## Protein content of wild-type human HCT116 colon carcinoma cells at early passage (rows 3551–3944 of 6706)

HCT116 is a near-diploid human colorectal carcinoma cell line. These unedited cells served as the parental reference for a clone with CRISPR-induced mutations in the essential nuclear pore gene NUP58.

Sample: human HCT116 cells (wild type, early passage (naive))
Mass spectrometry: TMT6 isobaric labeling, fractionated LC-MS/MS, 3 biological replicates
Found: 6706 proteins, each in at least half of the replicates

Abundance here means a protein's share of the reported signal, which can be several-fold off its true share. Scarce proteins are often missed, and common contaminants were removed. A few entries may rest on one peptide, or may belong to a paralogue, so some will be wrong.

3551. NDRG1 [Q92597] [59 ppm]
3552. TMEM109 [Q9BVC6] [59 ppm]
3553. MAX [P61244] [59 ppm]
3554. POLB [P06746] [59 ppm]
3555. BRD7 [Q9NPI1] [59 ppm]
3556. SKIC2 [Q15477] [59 ppm]
3557. NUDT12 [Q9BQG2] [59 ppm]
3558. EXT2 [Q93063] [59 ppm]
3559. CTH [P32929] [59 ppm]
3560. PXN [P49023] [59 ppm]
3561. HACL1 [Q9UJ83] [59 ppm]
3562. RPIA [P49247] [59 ppm]
3563. RIDA [P52758] [59 ppm]
3564. ESPN [B1AK53] [59 ppm]
3565. ESS2 [Q96DF8] [58 ppm]
3566. KIAA2013 [Q8IYS2] [58 ppm]
3567. EPS15L1 [Q9UBC2] [58 ppm]
3568. WDR55 [Q9H6Y2] [58 ppm]
3569. MPZL1 [O95297] [58 ppm]
3570. PPP2R5C [Q13362] [58 ppm]
3571. CENPE [A0A087X0P0] [58 ppm]
3572. TMCO1 [Q9UM00] [58 ppm]
3573. INTS7 [Q9NVH2] [58 ppm]
3574. NDUFS5 [O43920] [58 ppm]
3575. TMED5 [Q9Y3A6] [58 ppm]
3576. MRPL51 [Q4U2R6] [58 ppm]
3577. GDPD1 [Q8N9F7] [58 ppm]
3578. MEN1 [O00255] [58 ppm]
3579. CCND1 [P24385] [58 ppm]
3580. RFK [Q969G6] [58 ppm]
3581. ALDH5A1 [C9J8Q5] [58 ppm]
3582. PPP2R5E [Q16537] [58 ppm]
3583. PINX1 [Q96BK5] [58 ppm]
3584. CDKN2AIP [Q9NXV6] [58 ppm]
3585. SPAG7 [O75391] [58 ppm]
3586. STK25 [O00506] [58 ppm]
3587. KHDRBS3 [O75525] [58 ppm]
3588. CDK9 [P50750] [58 ppm]
3589. MCU [Q8NE86] [57 ppm]
3590. RBIS [Q8N0T1] [57 ppm]
3591. FAM192A [H3BMX9] [57 ppm]
3592. INTS8 [Q75QN2] [57 ppm]
3593. OTUD7B [Q6GQQ9] [57 ppm]
3594. GMEB2 [Q5JTV1] [57 ppm]
3595. ASPSCR1 [Q9BZE9] [57 ppm]
3596. SDSL [Q96GA7] [57 ppm]
3597. RELCH [Q9P260] [57 ppm]
3598. TBC1D23 [Q9NUY8] [57 ppm]
3599. RNF31 [Q96EP0] [57 ppm]
3600. SLBP [F8W8D3] [57 ppm]
3601. SLMAP [Q14BN4] [57 ppm]
3602. PPP4R2 [Q9NY27] [57 ppm]
3603. WDR4 [P57081] [57 ppm]
3604. SCFD2 [Q8WU76] [57 ppm]
3605. ATP6AP2 [O75787] [57 ppm]
3606. STMN3 [A0A0J9YW36] [57 ppm]
3607. RALGAPA1 [Q6GYQ0] [57 ppm]
3608. SEC14L4 [Q9UDX3] [57 ppm]
3609. MOB2 [A0A087WVS8] [57 ppm]
3610. HDGFRP2 [K7EJP7] [57 ppm]
3611. CAPN7 [Q9Y6W3] [57 ppm]
3612. RFX1 [P22670] [57 ppm]
3613. MRPL28 [A2IDC6] [57 ppm]
3614. GFM2 [Q969S9] [57 ppm]
3615. AMFR [Q9UKV5] [57 ppm]
3616. MRPL48 [Q96GC5] [57 ppm]
3617. GTF2H2C [D6RID8] [57 ppm]
3618. DYNLL1 [P63167] [57 ppm]
3619. ABI1 [A0A0A0MRT6] [57 ppm]
3620. SPINT2 [O43291] [57 ppm]
3621. CAP2 [P40123] [57 ppm]
3622. MYL6 [P60660] [57 ppm]
3623. SOD2 [A0A0C4DFU2] [56 ppm]
3624. SMAD4 [K7EIU8] [56 ppm]
3625. WDFY3 [Q8IZQ1] [56 ppm]
3626. YEATS4 [O95619] [56 ppm]
3627. AMDHD2 [Q9Y303] [56 ppm]
3628. MCAT [Q8IVS2] [56 ppm]
3629. NIT1 [Q86X76] [56 ppm]
3630. ABRAXAS2 [Q15018] [56 ppm]
3631. MRM1 [Q6IN84] [56 ppm]
3632. TPRG1L [Q5T0D9] [56 ppm]
3633. EIF4ENIF1 [Q9NRA8] [56 ppm]
3634. ZNF629 [Q9UEG4] [56 ppm]
3635. NRF1 [Q16656] [56 ppm]
3636. SUOX [P51687] [56 ppm]
3637. MRPS18A [Q9NVS2] [56 ppm]
3638. ACOX3 [O15254] [56 ppm]
3639. HPS6 [Q86YV9] [56 ppm]
3640. A0A0B4J2A0 [56 ppm]
3641. TAF5 [Q15542] [56 ppm]
3642. FAM107B [C9J3Q3] [56 ppm]
3643. GULP1 [Q9UBP9] [56 ppm]
3644. TRIM65 [Q6PJ69] [56 ppm]
3645. STAT6 [P42226] [56 ppm]
3646. NARS2 [Q96I59] [56 ppm]
3647. F5H5P2 2-oxoisovalerate dehydrogenase subunit alpha [56 ppm]
3648. SNX7 [Q9UNH6] [56 ppm]
3649. TYW5 [A2RUC4] [56 ppm]
3650. N4BP1 [O75113] [56 ppm]
3651. CCNB2 [O95067] [56 ppm]
3652. COL6A2 [P12110] [56 ppm]
3653. CENPB [P07199] [56 ppm]
3654. GPATCH8 [Q9UKJ3] [56 ppm]
3655. WDR77 [Q9BQA1] [56 ppm]
3656. OXSM [Q9NWU1] [56 ppm]
3657. AIDA [Q96BJ3] [56 ppm]
3658. CARMIL2 [Q6F5E8] [56 ppm]
3659. PARD6B [Q9BYG5] [56 ppm]
3660. TEX264 [Q9Y6I9] [56 ppm]
3661. NSMCE4A [Q9NXX6] [56 ppm]
3662. RAB8B [Q92930] [56 ppm]
3663. LLPH [Q9BRT6] [56 ppm]
3664. MECR [Q9BV79] [56 ppm]
3665. CKAP2 [Q8WWK9] [56 ppm]
3666. RWDD1 [E5RGQ3] [56 ppm]
3667. NFAT5 [O94916] [56 ppm]
3668. STX8 [Q9UNK0] [56 ppm]
3669. ATP6V1G1 [O75348] [55 ppm]
3670. DUSP11 [O75319] [55 ppm]
3671. ETHE1 [O95571] [55 ppm]
3672. DYNLL2 [Q96FJ2] [55 ppm]
3673. TFB1M [Q8WVM0] [55 ppm]
3674. USP16 [Q9Y5T5] [55 ppm]
3675. TUBB4A [M0R042] [55 ppm]
3676. RAD17 [A0A0G2JP78] [55 ppm]
3677. BIRC2 [E9PMH5] [55 ppm]
3678. TWNK [Q96RR1] [55 ppm]
3679. CARS2 [Q9HA77] [55 ppm]
3680. VMP1 [Q96GC9] [55 ppm]
3681. MMTAG2 [Q9BU76] [55 ppm]
3682. THOC6 [Q86W42] [55 ppm]
3683. ELMO3 [F8W9E7] [55 ppm]
3684. USE1 [M0QYT5] [55 ppm]
3685. ARL3 [P36405] [55 ppm]
3686. L3MBTL3 [Q96JM7] [55 ppm]
3687. CDYL [Q9Y232] [55 ppm]
3688. TRAPPC12 [Q8WVT3] [55 ppm]
3689. ZFAND1 [E5RGE5] [55 ppm]
3690. CDCA7L [Q96GN5] [55 ppm]
3691. ZNF281 [Q9Y2X9] [55 ppm]
3692. TMEM245 [Q9H330] [55 ppm]
3693. TP53I3 [Q53FA7] [55 ppm]
3694. TRUB2 [O95900] [55 ppm]
3695. PIGU [Q9H490] [55 ppm]
3696. MNAT1 [P51948] [55 ppm]
3697. CARHSP1 [Q9Y2V2] [55 ppm]
3698. OARD1 [C9JNE2] [55 ppm]
3699. AACS [Q86V21] [55 ppm]
3700. SNCG [O76070] [55 ppm]
3701. SLC25A11 [I3L1P8] [55 ppm]
3702. OTULIN [Q96BN8] [55 ppm]
3703. VPS25 [Q9BRG1] [55 ppm]
3704. KRAS [P01116] [55 ppm]
3705. MAP1B [P46821] [55 ppm]
3706. RALB [P11234] [55 ppm]
3707. CANT1 [Q8WVQ1] [55 ppm]
3708. RPS27 [P42677] [55 ppm]
3709. ATP11A [E9PEJ6] [55 ppm]
3710. C16ORF62 [H3BVG8] [55 ppm]
3711. DCP1B [Q8IZD4] [55 ppm]
3712. INTS5 [Q6P9B9] [54 ppm]
3713. FIS1 [Q9Y3D6] [54 ppm]
3714. P0DN76 Splicing factor U2AF 35 kDa subunit-like protein [54 ppm]
3715. FAM65A [A0A0A0MTL6] [54 ppm]
3716. NPC1 [O15118] [54 ppm]
3717. MRPS14 [O60783] [54 ppm]
3718. GLIPR2 [Q5VZR0] [54 ppm]
3719. CZIB [Q9NWV4] [54 ppm]
3720. MRPS28 [E5RK86] [54 ppm]
3721. DNAJC10 [Q8IXB1] [54 ppm]
3722. SAR1B [Q9Y6B6] [54 ppm]
3723. METTL16 [Q86W50] [54 ppm]
3724. ZNF512 [G3XAG1] [54 ppm]
3725. UBR3 [Q6ZT12] [54 ppm]
3726. CHD3 [H7C0J3] [54 ppm]
3727. MCM10 [Q5T670] [54 ppm]
3728. HMGA2 [F5H2A4] [54 ppm]
3729. MTX1 [Q13505] [54 ppm]
3730. SEC13 [P55735] [54 ppm]
3731. SLC44A1 [Q8WWI5] [54 ppm]
3732. BLTP3A [Q6BDS2] [54 ppm]
3733. USP25 [Q9UHP3] [54 ppm]
3734. POLR1F [Q3B726] [54 ppm]
3735. TXNDC9 [O14530] [54 ppm]
3736. SPG21 [Q9NZD8] [54 ppm]
3737. LEMD2 [Q8NC56] [54 ppm]
3738. TBC1D24 [Q9ULP9] [54 ppm]
3739. ENSA [A6NMQ3] [54 ppm]
3740. RILPL1 [Q5EBL4] [54 ppm]
3741. TDRD7 [Q8NHU6] [54 ppm]
3742. ERGIC2 [A0A087WU02] [54 ppm]
3743. COQ8A [Q8NI60] [54 ppm]
3744. MARS2 [Q96GW9] [54 ppm]
3745. NSD3 [Q9BZ95] [54 ppm]
3746. MTHFD2L [F8W7P9] [54 ppm]
3747. TAF8 [B4DZU5] [54 ppm]
3748. PLD2 [O14939] [53 ppm]
3749. TOX4 [O94842] [53 ppm]
3750. AGO1 [Q9UL18] [53 ppm]
3751. GALNT12 [Q8IXK2] [53 ppm]
3752. SLC30A7 [Q8NEW0] [53 ppm]
3753. CBFB [Q13951] [53 ppm]
3754. CHD8 [Q9HCK8] [53 ppm]
3755. D2HGDH [Q8N465] [53 ppm]
3756. EMSY [E9PMC9] [53 ppm]
3757. EGFL7 [Q9UHF1] [53 ppm]
3758. BCAR1 [P56945] [53 ppm]
3759. RBM42 [K7EP90] [53 ppm]
3760. CRYBG1 [Q9Y4K1] [53 ppm]
3761. CLU [E7ERK6] [53 ppm]
3762. MALSU1 [Q96EH3] [53 ppm]
3763. TAF6L [Q9Y6J9] [53 ppm]
3764. RRP8 [O43159] [53 ppm]
3765. NBEAL2 [Q6ZNJ1] [53 ppm]
3766. CERT1 [Q9Y5P4] [53 ppm]
3767. SIAE [Q9HAT2] [53 ppm]
3768. SULT1A1 [P50225] [53 ppm]
3769. CASP8 [Q14790] [53 ppm]
3770. PGRMC2 [O15173] [53 ppm]
3771. ARL8A [Q96BM9] [53 ppm]
3772. GNPNAT1 [G3V4W4] [53 ppm]
3773. PHKA1 [A6NIT2] [53 ppm]
3774. C15orf38-AP3S2 [A0A0A6YYH1] [53 ppm]
3775. ANAPC10 [Q9UM13] [53 ppm]
3776. TASOR [Q9UK61] [53 ppm]
3777. PTEN [A0A0U1RR63] [53 ppm]
3778. DDRGK1 [Q96HY6] [53 ppm]
3779. MFF [Q9GZY8] [53 ppm]
3780. C18ORF8 [K7ENL9] [53 ppm]
3781. AASDHPPT [Q9NRN7] [53 ppm]
3782. WDR45B [Q5MNZ6] [53 ppm]
3783. PHRF1 [A0A0J9YWD5] [53 ppm]
3784. MAPKAPK2 [P49137] [53 ppm]
3785. TMEM263 [Q8WUH6] [53 ppm]
3786. PARP14 [Q460N5] [53 ppm]
3787. GSK3B [P49841] [53 ppm]
3788. ZDHHC13 [Q8IUH4] [53 ppm]
3789. PRPS2 [P11908] [53 ppm]
3790. MORF4L2 [A0A0U1RVL1] [53 ppm]
3791. GNB2 [P62879] [53 ppm]
3792. SDF2L1 [Q9HCN8] [52 ppm]
3793. POLL [Q9UGP5] [52 ppm]
3794. ALG1 [Q9BT22] [52 ppm]
3795. ATG4B [Q9Y4P1] [52 ppm]
3796. TPP1 [A0A0C4DGZ9] [52 ppm]
3797. TPMT [P51580] [52 ppm]
3798. SP100 [P23497] [52 ppm]
3799. TRMT2A [F2Z2W7] [52 ppm]
3800. ARID1B [Q8NFD5] [52 ppm]
3801. VARS2 [A0A0A0MTG1] [52 ppm]
3802. APP [A0A0A0MRG2] [52 ppm]
3803. TMEM181 [Q9P2C4] [52 ppm]
3804. RNASEH2A [O75792] [52 ppm]
3805. CLCC1 [Q96S66] [52 ppm]
3806. UAP1L1 [Q3KQV9] [52 ppm]
3807. FAM241B [Q96D05] [52 ppm]
3808. RIPK2 [O43353] [52 ppm]
3809. CHM [P24386] [52 ppm]
3810. RNF2 [Q99496] [52 ppm]
3811. SASS6 [Q6UVJ0] [52 ppm]
3812. RALGAPB [Q86X10] [52 ppm]
3813. GGA3 [Q9NZ52] [52 ppm]
3814. MBNL1 [A0A0A0MQX8] [52 ppm]
3815. TRAPPC9 [Q96Q05] [52 ppm]
3816. NACC1 [Q96RE7] [52 ppm]
3817. TNFAIP2 [Q03169] [52 ppm]
3818. RAB4A [P20338] [52 ppm]
3819. TGM2 [P21980] [52 ppm]
3820. MAP3K7 [O43318] [52 ppm]
3821. HDAC6 [Q9UBN7] [52 ppm]
3822. PHLDA2 [Q53GA4] [52 ppm]
3823. GSE1 [Q14687] [52 ppm]
3824. SMG7 [E9PD50] [52 ppm]
3825. TFCP2 [Q12800] [52 ppm]
3826. LYPLA1 [E5RGR0] [52 ppm]
3827. TNPO2 [O14787] [52 ppm]
3828. RNASEH2B [A0A087WXR7] [52 ppm]
3829. IKBKG [A0A087WUW6] [52 ppm]
3830. ASAH1 [E7EMM4] [52 ppm]
3831. TIMM23 [O14925] [52 ppm]
3832. HMOX1 [P09601] [52 ppm]
3833. ZMYND8 [A0A087WYS3] [51 ppm]
3834. CCDC88C [Q9P219] [51 ppm]
3835. PRKCA [P17252] [51 ppm]
3836. EXOSC1 [Q9Y3B2] [51 ppm]
3837. ST14 [Q9Y5Y6] [51 ppm]
3838. RHOT2 [Q8IXI1] [51 ppm]
3839. RPAP2 [Q8IXW5] [51 ppm]
3840. KDM3A [F5H070] [51 ppm]
3841. FUCA1 [P04066] [51 ppm]
3842. R3HCC1 [A0A0D9SF44] [51 ppm]
3843. C11orf68 [Q9H3H3] [51 ppm]
3844. TTC5 [Q8N0Z6] [51 ppm]
3845. SPAST [Q9UBP0] [51 ppm]
3846. PSMD10 [B1AJY7] [51 ppm]
3847. FCHO2 [H0YAE2] [51 ppm]
3848. RANBP10 [A0A0D9SEU5] [51 ppm]
3849. TAP2 [A0A087WYD6] [51 ppm]
3850. TLK1 [Q9UKI8] [51 ppm]
3851. ATRIP [Q8WXE1] [51 ppm]
3852. POGLUT3 [Q7Z4H8] [51 ppm]
3853. APPL2 [F8VWV2] [51 ppm]
3854. CPPED1 [Q9BRF8] [51 ppm]
3855. WASF1 [Q92558] [51 ppm]
3856. TRAPPC3 [O43617] [51 ppm]
3857. H3BMM5 Vacuolar protein sorting-associated protein 33A [51 ppm]
3858. KIAA0930 [Q6ICG6] [51 ppm]
3859. TRAPPC11 [Q7Z392] [51 ppm]
3860. KAT2A [Q92830] [51 ppm]
3861. CADM4 [Q8NFZ8] [51 ppm]
3862. RNF123 [Q5XPI4] [51 ppm]
3863. SLC39A14 [E5RIP4] [51 ppm]
3864. STK26 [B4E0Y9] [51 ppm]
3865. PHPT1 [Q9NRX4] [51 ppm]
3866. POLR3F [Q9H1D9] [51 ppm]
3867. CFAP298 [P57076] [51 ppm]
3868. JUND [P17535] [51 ppm]
3869. SH3BGRL [O75368] [51 ppm]
3870. MAP3K20 [Q9NYL2] [51 ppm]
3871. FRA10AC1 [Q70Z53] [51 ppm]
3872. CEMIP2 [Q9UHN6] [51 ppm]
3873. BLTP3B [A0JNW5] [50 ppm]
3874. TRIT1 [Q9H3H1] [50 ppm]
3875. SETD2 [H7C3H4] [50 ppm]
3876. LDHAL6A [A0A087WUM2] [50 ppm]
3877. DERA [Q9Y315] [50 ppm]
3878. TRAPPC2L [A0A0B4J294] [50 ppm]
3879. TOMM7 [A0A087WZY2] [50 ppm]
3880. UIMC1 [Q96RL1] [50 ppm]
3881. MCRS1 [Q96EZ8] [50 ppm]
3882. SYNGR2 [O43760] [50 ppm]
3883. RBX1 [P62877] [50 ppm]
3884. BRCC3 [P46736] [50 ppm]
3885. CBR4 [Q8N4T8] [50 ppm]
3886. SMARCAL1 [Q9NZC9] [50 ppm]
3887. NDUFB7 [P17568] [50 ppm]
3888. ACTR6 [F8VSD1] [50 ppm]
3889. AURKB [Q96GD4] [50 ppm]
3890. VPS26B [Q4G0F5] [50 ppm]
3891. TOR1B [O14657] [50 ppm]
3892. GCAT [O75600] [50 ppm]
3893. SGSH [P51688] [50 ppm]
3894. NCK2 [O43639] [50 ppm]
3895. CAB39L [B7ZBJ4] [50 ppm]
3896. COX7A2 [D6RGV5] [50 ppm]
3897. MICAL3 [J3KTB6] [50 ppm]
3898. COG8 [Q96MW5] [50 ppm]
3899. C2orf69 [Q8N8R5] [50 ppm]
3900. DNAJC1 [Q96KC8] [50 ppm]
3901. ZNF69 [Q9UC07] [50 ppm]
3902. REEP4 [Q9H6H4] [50 ppm]
3903. CASP3 [P42574] [50 ppm]
3904. TEX2 [Q8IWB9] [50 ppm]
3905. MAN2B2 [H0YA68] [50 ppm]
3906. PGRMC1 [O00264] [50 ppm]
3907. PBDC1 [Q9BVG4] [50 ppm]
3908. LSM2 [Q9Y333] [50 ppm]
3909. ACSF2 [E9PF16] [50 ppm]
3910. HMCES [Q96FZ2] [50 ppm]
3911. ZNF768 [H3BS42] [50 ppm]
3912. DDR1 [Q08345] [49 ppm]
3913. SIL1 [D6REA1] [49 ppm]
3914. SRP19 [A0A087WYR0] [49 ppm]
3915. SGTA [O43765] [49 ppm]
3916. TIMMDC1 [Q9NPL8] [49 ppm]
3917. FTSJ1 [Q9UET6] [49 ppm]
3918. FBXO9 [Q9UK97] [49 ppm]
3919. ALG6 [A2A2G4] [49 ppm]
3920. CTNNAL1 [Q9UBT7] [49 ppm]
3921. GTF2H4 [Q92759] [49 ppm]
3922. PTRH2 [J3KQ48] [49 ppm]
3923. RLIG1 [Q8N999] [49 ppm]
3924. NSMAF [Q92636] [49 ppm]
3925. AAR2 [A2A2Q9] [49 ppm]
3926. GHDC [Q8N2G8] [49 ppm]
3927. VPS13D [H3BLS7] [49 ppm]
3928. EXOSC4 [Q9NPD3] [49 ppm]
3929. WIZ [B9EGQ5] [49 ppm]
3930. CGGBP1 [Q9UFW8] [49 ppm]
3931. LPCAT4 [Q643R3] [49 ppm]
3932. ZWILCH [Q9H900] [49 ppm]
3933. IFT74 [Q96LB3] [49 ppm]
3934. RBFOX2 [O43251] [49 ppm]
3935. ARHGAP27 [A0A0G2JNY3] [49 ppm]
3936. ACSL1 [E7EPM6] [49 ppm]
3937. ATP5MJ [P56378] [49 ppm]
3938. CSRP2 [Q16527] [49 ppm]
3939. SH3RF1 [Q7Z6J0] [49 ppm]
3940. DPH1 [I3L1H5] [49 ppm]
3941. GOLGA7 [Q7Z5G4] [49 ppm]
3942. SETDB1 [E9PRF4] [49 ppm]
3943. NCBP2 [P52298] [49 ppm]
3944. SKIC8 [Q9GZS3] [49 ppm]